== Caenorhabditis elegans Host cell factor homolog hcf-1 (hcf-1) ==

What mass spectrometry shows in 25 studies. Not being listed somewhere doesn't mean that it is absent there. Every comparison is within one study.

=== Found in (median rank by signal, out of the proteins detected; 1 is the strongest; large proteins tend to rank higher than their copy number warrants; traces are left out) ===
  adult worm	#790 of 1900 (1 study)
  whole animal	#1400 of 5000 (3 studies, 1100 to 1900)
  embryo	#860 of 1900 (1 study)
  gonad	#1000 of 2500 (1 study)
  whole organism	#1600 of 4100 (6 studies, 850 to 1800)
  young adult	#1900 of 5200 (2 studies, 1500 to 2300)
  dauer larva	#1600 of 3100 (1 study)
  L4 larva	#2600 of 6000 (1 study)
  gravid adult	#2000 of 3400 (1 study)
  whole body	#2600 of 5100 (7 studies, 880 to 3900)
  larva	#2100 of 3300 (1 study)

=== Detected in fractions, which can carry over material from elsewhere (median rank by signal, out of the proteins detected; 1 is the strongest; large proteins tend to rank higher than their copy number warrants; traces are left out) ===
  whole-animal lysate, insoluble fraction	#580 of 2700 (1 study)
  whole-animal lysate, soluble fraction	#900 of 4000 (1 study)

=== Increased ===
  single whole adult Caenorhabditis elegans worms | adult day 10 vs adult day 1 | 2.2-fold (n=10)
  insoluble protein aggregates from Caenorhabditis elegans | day 6 vs day 0, wild type | 2.5-fold (n=3)
  whole Caenorhabditis elegans worms | ufd-3 mutant vs wild type | 1.8-fold (n=3)
  whole adult C. elegans worms | day 15 vs day 1 of adulthood, wild type | 1.6-fold (n=4)
  whole 4-day-old adult Caenorhabditis elegans EG1285 unc-47p::GFP GABAergic reporter worms | 200 µg/mL silica nanoparticles vs water mock control | 1.6-fold (n=6)
  1-day-old adult Caenorhabditis elegans sek-1 mutant worms | cisplatin (300 ug/ml, 6 h) vs untreated, in sek-1 mutants | 1.4-fold (n=4)

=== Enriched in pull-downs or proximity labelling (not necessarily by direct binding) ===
  immunoprecipitates from wild-type Caenorhabditis elegans at day 5 of adulthood | anti-Lys48-linked polyubiquitin IP vs anti-FLAG control IP | quantified only in K48 polyUb IP (n=3)
  antiserum co-immunoprecipitations from lysate of mixed-stage Caenorhabditis elegans worms | Sip1 pull-down vs pre-immune serum control, at 37 °C | 31-fold (n=3)
  antiserum co-immunoprecipitations from lysate of mixed-stage Caenorhabditis elegans worms | Hsp16.2 pull-down vs pre-immune serum control, at 37 °C | 32-fold (n=3)

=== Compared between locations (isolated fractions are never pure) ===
  Caenorhabditis elegans | gonad vs intestine, tissue pooled from five worms | 36-fold higher (n=4)